Title: EGM_20137 – Valine--tRNA ligase, Macaca fascicularis

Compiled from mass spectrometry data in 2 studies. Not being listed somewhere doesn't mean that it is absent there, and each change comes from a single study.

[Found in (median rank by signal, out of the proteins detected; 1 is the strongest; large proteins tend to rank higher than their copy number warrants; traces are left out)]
* cerebral cortex — #850 of 5300 (1 study)
* liver — #850 of 4300 (1 study)
* spinal cord — #1000 of 5200 (1 study)